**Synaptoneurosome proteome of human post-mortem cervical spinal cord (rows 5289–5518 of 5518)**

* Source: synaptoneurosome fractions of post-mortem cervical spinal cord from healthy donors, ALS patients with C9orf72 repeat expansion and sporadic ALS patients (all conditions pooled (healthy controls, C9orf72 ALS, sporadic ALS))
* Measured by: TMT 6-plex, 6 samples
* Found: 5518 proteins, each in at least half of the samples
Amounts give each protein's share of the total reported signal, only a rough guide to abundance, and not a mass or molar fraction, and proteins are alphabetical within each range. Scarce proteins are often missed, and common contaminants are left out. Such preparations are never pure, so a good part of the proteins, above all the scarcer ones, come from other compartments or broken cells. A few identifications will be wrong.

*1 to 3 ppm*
{"gene": "ABCB4", "name": "Phosphatidylcholine translocator ABCB4"}
{"gene": "ABHD17A", "name": "Alpha/beta hydrolase domain-containing protein 17A"}
{"gene": "ADAM17", "name": "Disintegrin and metalloproteinase domain-containing protein 17"}
{"gene": "ADPRHL1", "name": "Inactive ADP-ribosyltransferase ARH2"}
{"gene": "AIFM2", "name": "Ferroptosis suppressor protein 1"}
{"gene": "AKR1D1", "name": "Aldo-keto reductase family 1 member D1"}
{"gene": "ALDH3B1", "name": "Aldehyde dehydrogenase family 3 member B1"}
{"gene": "ALG3", "name": "Dol-P-Man:Man(5)GlcNAc(2)-PP-Dol alpha-1,3-mannosyltransferase"}
{"gene": "ANKS1B", "name": "Ankyrin repeat and sterile alpha motif domain-containing protein 1B"}
{"gene": "ARHGAP4", "name": "Rho GTPase-activating protein 4"}
{"gene": "ARHGEF18", "name": "Rho guanine nucleotide exchange factor 18"}
{"gene": "ARRB2", "name": "Beta-arrestin-2"}
{"gene": "ATP13A4", "name": "Probable cation-transporting ATPase 13A4"}
{"gene": "ATXN3", "name": "Ataxin-3"}
{"gene": "BCHE", "name": "Cholinesterase"}
{"gene": "BID", "name": "BH3-interacting domain death agonist"}
{"gene": "BMP2K", "name": "BMP-2-inducible protein kinase"}
{"gene": "BRAT1", "name": "Integrator complex assembly factor BRAT1"}
{"gene": "CACNG8", "name": "Voltage-dependent calcium channel gamma-8 subunit"}
{"gene": "CASP1", "name": "Caspase-1"}
{"gene": "CCDC85C", "name": "Coiled-coil domain-containing protein 85C"}
{"gene": "CCSER2", "name": "Serine-rich coiled-coil domain-containing protein 2"}
{"gene": "CEP290", "name": "Centrosomal protein of 290 kDa"}
{"gene": "CFAP410", "name": "Cilia- and flagella-associated protein 410"}
{"gene": "CKM", "name": "Creatine kinase M-type"}
{"gene": "CMC2", "name": "COX assembly mitochondrial protein 2 homolog"}
{"gene": "COG2", "name": "Conserved oligomeric Golgi complex subunit 2"}
{"gene": "COL15A1", "name": "Collagen alpha-1(XV) chain"}
{"gene": "COL1A1", "name": "Collagen alpha-1(I) chain"}
{"gene": "COL6A2", "name": "Collagen alpha-2(VI) chain"}
{"gene": "CRADD", "name": "Death domain-containing protein CRADD"}
{"gene": "CSPG4", "name": "Chondroitin sulfate proteoglycan 4"}
{"gene": "CYTH2", "name": "Cytohesin-2"}
{"gene": "DCUN1D3", "name": "DCN1-like protein 3"}
{"gene": "DEPDC5", "name": "GATOR1 complex protein DEPDC5"}
{"gene": "DIPK2A", "name": "Divergent protein kinase domain 2A"}
{"gene": "DNAH14", "name": "Dynein axonemal heavy chain 14"}
{"gene": "DTX3", "name": "Probable E3 ubiquitin-protein ligase DTX3"}
{"gene": "ECHDC3", "name": "Enoyl-CoA hydratase domain-containing protein 3, mitochondrial"}
{"gene": "EDC3", "name": "Enhancer of mRNA-decapping protein 3"}
{"gene": "EEIG1", "name": "Early estrogen-induced gene 1 protein"}
{"gene": "ELP5", "name": "Elongator complex protein 5"}
{"gene": "EXOSC6", "name": "Exosome complex component MTR3"}
{"gene": "FAM13C", "name": "Protein FAM13C"}
{"gene": "FAM221A", "name": "Protein FAM221A"}
{"gene": "FAM76A/FAM76B", "name": "Protein FAM76A"}
{"gene": "FANCM", "name": "Fanconi anemia group M protein"}
{"gene": "FKBP1B", "name": "Peptidyl-prolyl cis-trans isomerase FKBP1B"}
{"gene": "FLCN", "name": "Folliculin"}
{"gene": "FUT8", "name": "Alpha-(1,6)-fucosyltransferase"}
{"gene": "GAB2", "name": "GRB2-associated-binding protein 2"}
{"gene": "GBP2", "name": "Guanylate-binding protein 2"}
{"gene": "GDPD2", "name": "Glycerophosphoinositol inositolphosphodiesterase GDPD2"}
{"gene": "GGACT", "name": "Gamma-glutamylaminecyclotransferase"}
{"gene": "GRB10", "name": "Growth factor receptor-bound protein 10"}
{"gene": "GRN", "name": "Progranulin"}
{"gene": "GSDMD", "name": "Gasdermin-D"}
{"gene": "HACL1", "name": "2-hydroxyacyl-CoA lyase 1"}
{"gene": "HMGN1", "name": "Non-histone chromosomal protein HMG-14"}
{"gene": "HPF1", "name": "Histone PARylation factor 1"}
{"gene": "HPS6", "name": "BLOC-2 complex member HPS6"}
{"gene": "HYCC2", "name": "Hyccin 2"}
{"gene": "IFT74", "name": "Intraflagellar transport protein 74 homolog"}
{"gene": "IGHMBP2", "name": "DNA-binding protein SMUBP-2"}
{"gene": "ITGA1", "name": "Integrin alpha-1"}
{"gene": "KCNA4", "name": "Potassium voltage-gated channel subfamily A member 4"}
{"gene": "KCND3", "name": "A-type voltage-gated potassium channel KCND3"}
{"gene": "KLHDC9", "name": "Kelch domain-containing protein 9"}
{"gene": "LAMA2", "name": "Laminin subunit alpha-2"}
{"gene": "LHFPL2", "name": "LHFPL tetraspan subfamily member 2 protein"}
{"gene": "LMOD1/LMOD2", "name": "Leiomodin-1"}
{"gene": "LRCH4", "name": "Leucine-rich repeat and calponin homology domain-containing protein 4"}
{"gene": "LUC7L3", "name": "Luc7-like protein 3"}
{"gene": "MAN1A2", "name": "Mannosyl-oligosaccharide 1,2-alpha-mannosidase IB"}
{"gene": "MAN1B1", "name": "Endoplasmic reticulum mannosyl-oligosaccharide 1,2-alpha-mannosidase"}
{"gene": "MAST1", "name": "Microtubule-associated serine/threonine-protein kinase 1"}
{"gene": "MED30", "name": "Mediator of RNA polymerase II transcription subunit 30"}
{"gene": "MINPP1", "name": "Multiple inositol polyphosphate phosphatase 1"}
{"gene": "MRM3", "name": "rRNA methyltransferase 3, mitochondrial"}
{"gene": "MTCL2", "name": "Microtubule cross-linking factor 2"}
{"gene": "NCCRP1", "name": "F-box only protein 50"}
{"gene": "NHP2", "name": "H/ACA ribonucleoprotein complex subunit 2"}
{"gene": "NMNAT1", "name": "Nicotinamide/nicotinic acid mononucleotide adenylyltransferase 1"}
{"gene": "NMNAT3", "name": "Nicotinamide/nicotinic acid mononucleotide adenylyltransferase 3"}
{"gene": "NRDC", "name": "Nardilysin"}
{"gene": "NUFIP2", "name": "FMR1-interacting protein NUFIP2"}
{"gene": "NUP155", "name": "Nuclear pore complex protein Nup155"}
{"gene": "NUP210", "name": "Nuclear pore membrane glycoprotein 210"}
{"gene": "NUP58", "name": "Nucleoporin p58/p45"}
{"gene": "OGFOD3", "name": "2-oxoglutarate and iron-dependent oxygenase domain-containing protein 3"}
{"gene": "OLFML3", "name": "Olfactomedin-like protein 3"}
{"gene": "ORMDL3/ORMDL2", "name": "ORM1-like protein 3"}
{"gene": "OSBPL5", "name": "Oxysterol-binding protein-related protein 5"}
{"gene": "PAOX", "name": "Peroxisomal N(1)-acetyl-spermine/spermidine oxidase"}
{"gene": "PCDHB10/PCDHB7/PCDHB4/…", "name": "Protocadherin beta-10"}
{"gene": "PFKFB3", "name": "6-phosphofructo-2-kinase/fructose-2,6-bisphosphatase 3"}
{"gene": "PHACTR1", "name": "Phosphatase and actin regulator 1"}
{"gene": "PIH1D1", "name": "PIH1 domain-containing protein 1"}
{"gene": "POLR2C", "name": "DNA-directed RNA polymerase II subunit RPB3"}
{"gene": "PPM1J", "name": "Protein phosphatase 1J"}
{"gene": "PPP1R3F", "name": "Protein phosphatase 1 regulatory subunit 3F"}
{"gene": "PPP4R2", "name": "Serine/threonine-protein phosphatase 4 regulatory subunit 2"}
{"gene": "PRKCI", "name": "Protein kinase C iota type"}
{"gene": "PROCR", "name": "Endothelial protein C receptor"}
{"gene": "PRR36", "name": "Proline-rich protein 36"}
{"gene": "PTPN13", "name": "Tyrosine-protein phosphatase non-receptor type 13"}
{"gene": "PUM2/PUM1", "name": "Pumilio homolog 2"}
{"gene": "PYROXD1", "name": "Pyridine nucleotide-disulfide oxidoreductase domain-containing protein 1"}
{"gene": "QTRT1", "name": "Queuine tRNA-ribosyltransferase catalytic subunit 1"}
{"gene": "RAB3IP", "name": "Rab-3A-interacting protein"}
{"gene": "RANBP3", "name": "Ran-binding protein 3"}
{"gene": "RELL2", "name": "RELT-like protein 2"}
{"gene": "RETREG3", "name": "Reticulophagy regulator 3"}
{"gene": "RGS7BP", "name": "Regulator of G-protein signaling 7-binding protein"}
{"gene": "RIMKLA", "name": "N-acetylaspartylglutamate synthase A"}
{"gene": "RNF14", "name": "E3 ubiquitin-protein ligase RNF14"}
{"gene": "RRM1", "name": "Ribonucleoside-diphosphate reductase large subunit"}
{"gene": "SAA4", "name": "Serum amyloid A-4 protein"}
{"gene": "SAMD4B", "name": "Protein Smaug homolog 2"}
{"gene": "SEMA4C", "name": "Semaphorin-4C"}
{"gene": "SF3A1", "name": "Splicing factor 3A subunit 1"}
{"gene": "SFT2D1", "name": "Vesicle transport protein SFT2A"}
{"gene": "SGK3", "name": "Serine/threonine-protein kinase Sgk3"}
{"gene": "SGSH", "name": "N-sulphoglucosamine sulphohydrolase"}
{"gene": "SH2B1", "name": "SH2B adapter protein 1"}
{"gene": "SLC29A1", "name": "Equilibrative nucleoside transporter 1"}
{"gene": "SLC31A1", "name": "High affinity copper uptake protein 1"}
{"gene": "SMARCB1", "name": "SWI/SNF-related matrix-associated actin-dependent regulator of chromatin subfamily B member 1"}
{"gene": "SNRPF", "name": "Small nuclear ribonucleoprotein F"}
{"gene": "SNUPN", "name": "Snurportin-1"}
{"gene": "SPON1", "name": "Spondin-1"}
{"gene": "SPRY2", "name": "Protein sprouty homolog 2"}
{"gene": "SUCO", "name": "SUN domain-containing ossification factor"}
{"gene": "SVOP", "name": "Synaptic vesicle 2-related protein"}
{"gene": "SYT17", "name": "Synaptotagmin-17"}
{"gene": "TBC1D13", "name": "TBC1 domain family member 13"}
{"gene": "TESK1", "name": "Dual specificity testis-specific protein kinase 1"}
{"gene": "THBS1", "name": "Thrombospondin-1"}
{"gene": "THEM4", "name": "Acyl-coenzyme A thioesterase THEM4"}
{"gene": "THEMIS2", "name": "Protein THEMIS2"}
{"gene": "THRAP3", "name": "Thyroid hormone receptor-associated protein 3"}
{"gene": "THSD7A", "name": "Thrombospondin type-1 domain-containing protein 7A"}
{"gene": "TICAM2", "name": "TIR domain-containing adapter molecule 2"}
{"gene": "TMEM19", "name": "Transmembrane protein 19"}
{"gene": "TMEM41A", "name": "Transmembrane protein 41A"}
{"gene": "TRIP11", "name": "Thyroid receptor-interacting protein 11"}
{"gene": "TRIP4", "name": "Activating signal cointegrator 1"}
{"gene": "TRMT11", "name": "tRNA (guanine(10)-N(2))-methyltransferase TRMT11"}
{"gene": "TSC22D2", "name": "TSC22 domain family protein 2"}
{"gene": "TSPAN3", "name": "Tetraspanin-3"}
{"gene": "TSR1", "name": "Pre-rRNA-processing protein TSR1 homolog"}
{"gene": "TUBGCP4", "name": "Gamma-tubulin complex component 4"}
{"gene": "UBR7", "name": "Putative E3 ubiquitin-protein ligase UBR7"}
{"gene": "UBXN1", "name": "UBX domain-containing protein 1"}
{"gene": "UGDH", "name": "UDP-glucose 6-dehydrogenase"}
{"gene": "VASP", "name": "Vasodilator-stimulated phosphoprotein"}
{"gene": "WIPF1", "name": "WAS/WASL-interacting protein family member 1"}
{"gene": "WTAP", "name": "Pre-mRNA-splicing regulator WTAP"}
{"gene": "XRN1", "name": "5'-3' exoribonuclease 1"}
{"gene": "YPEL5", "name": "Protein yippee-like 5"}
{"gene": "ZDHHC3", "name": "Palmitoyltransferase ZDHHC3"}
{"gene": "ZER1", "name": "Protein zer-1 homolog"}

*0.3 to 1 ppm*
{"gene": "AMACR", "description": "Alpha-methylacyl-CoA racemase"}
{"gene": "AMBP", "description": "Protein AMBP"}
{"gene": "ARHGAP32", "description": "Rho GTPase-activating protein 32"}
{"gene": "ATL2", "description": "Atlastin-2"}
{"gene": "BMERB1", "description": "bMERB domain-containing protein 1"}
{"gene": "C6orf120", "description": "UPF0669 protein C6orf120"}
{"gene": "CFAP298", "description": "Cilia- and flagella-associated protein 298"}
{"gene": "CLIC6", "description": "Chloride intracellular channel protein 6"}
{"gene": "DCX", "description": "Neuronal migration protein doublecortin"}
{"gene": "DENND1A", "description": "DENN domain-containing protein 1A"}
{"gene": "DENND4A", "description": "C-myc promoter-binding protein"}
{"gene": "DYNC2H1", "description": "Cytoplasmic dynein 2 heavy chain 1"}
{"gene": "FHIP2B", "description": "FHF complex subunit HOOK-interacting protein 2B"}
{"gene": "GPAT3", "description": "Glycerol-3-phosphate acyltransferase 3"}
{"gene": "HDAC4", "description": "Histone deacetylase 4"}
{"gene": "HOOK1", "description": "Protein Hook homolog 1"}
{"gene": "HVCN1", "description": "Voltage-gated hydrogen channel 1"}
{"gene": "IDNK", "description": "Probable gluconokinase"}
{"gene": "IGSF9B", "description": "Protein turtle homolog B"}
{"gene": "KANK2", "description": "KN motif and ankyrin repeat domain-containing protein 2"}
{"gene": "LAMTOR5", "description": "Ragulator complex protein LAMTOR5"}
{"gene": "LEMD3", "description": "Inner nuclear membrane protein Man1"}
{"gene": "MEGF8", "description": "Multiple epidermal growth factor-like domains protein 8"}
{"gene": "MKLN1", "description": "Muskelin"}
{"gene": "MME", "description": "Neprilysin"}
{"gene": "MRPL53", "description": "Large ribosomal subunit protein mL53"}
{"gene": "MYO9A", "description": "Unconventional myosin-IXa"}
{"gene": "NEU3", "description": "Sialidase-3"}
{"gene": "NGFR", "description": "Tumor necrosis factor receptor superfamily member 16"}
{"gene": "NHEJ1", "description": "Non-homologous end-joining factor 1"}
{"gene": "NID1", "description": "Nidogen-1"}
{"gene": "NOVA1", "description": "RNA-binding protein Nova-1"}
{"gene": "NUP107", "description": "Nuclear pore complex protein Nup107"}
{"gene": "PAK4/PAK5", "description": "Serine/threonine-protein kinase PAK 4"}
{"gene": "PANX1", "description": "Pannexin-1"}
{"gene": "PHF5A", "description": "PHD finger-like domain-containing protein 5A"}
{"gene": "PSMG1", "description": "Proteasome assembly chaperone 1"}
{"gene": "PTDSS1", "description": "Phosphatidylserine synthase 1"}
{"gene": "RAPH1", "description": "Ras-associated and pleckstrin homology domains-containing protein 1"}
{"gene": "RIMOC1", "description": "RAB7A-interacting MON1-CCZ1 complex subunit 1"}
{"gene": "SCPEP1", "description": "Retinoid-inducible serine carboxypeptidase"}
{"gene": "SEMA4A", "description": "Semaphorin-4A"}
{"gene": "SETD3", "description": "Actin-histidine N-methyltransferase"}
{"gene": "SF1", "description": "Splicing factor 1"}
{"gene": "SLC35B2", "description": "Adenosine 3'-phospho 5'-phosphosulfate transporter 1"}
{"gene": "SLC6A4", "description": "Sodium-dependent serotonin transporter"}
{"gene": "STAB1", "description": "Stabilin-1"}
{"gene": "TAPBPL", "description": "Tapasin-related protein"}
{"gene": "TCEAL2/TCEAL4", "description": "Transcription elongation factor A protein-like 2"}
{"gene": "TCOF1", "description": "Treacle protein"}
{"gene": "TRAM1", "description": "Translocating chain-associated membrane protein 1"}
{"gene": "TRIM26", "description": "Tripartite motif-containing protein 26"}
{"gene": "TYK2", "description": "Non-receptor tyrosine-protein kinase TYK2"}
{"gene": "UBXN7", "description": "UBX domain-containing protein 7"}
{"gene": "VAV1", "description": "Proto-oncogene vav"}
{"gene": "WDR18", "description": "WD repeat-containing protein 18"}
{"gene": "ZDHHC5/ZDHHC8", "description": "Palmitoyltransferase ZDHHC5"}
{"gene": "ZMIZ1", "description": "Zinc finger MIZ domain-containing protein 1"}

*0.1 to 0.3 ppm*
{"gene name": "CNOT4", "protein name": "CCR4-NOT transcription complex subunit 4"}
{"gene name": "ECM1", "protein name": "Extracellular matrix protein 1"}
{"gene name": "IDS", "protein name": "Iduronate 2-sulfatase"}
{"gene name": "METTL26", "protein name": "Methyltransferase-like 26"}
{"gene name": "NAA38", "protein name": "N-alpha-acetyltransferase 38, NatC auxiliary subunit"}
{"gene name": "PLEK", "protein name": "Pleckstrin"}
{"gene name": "TAB3", "protein name": "TGF-beta-activated kinase 1 and MAP3K7-binding protein 3"}
{"gene name": "TUBA1C", "protein name": "Tubulin alpha-1C chain"}
{"gene name": "VAMP3", "protein name": "Vesicle-associated membrane protein 3"}

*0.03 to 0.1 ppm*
{"symbol": "ADCY1", "protein name": "Adenylate cyclase type 1"}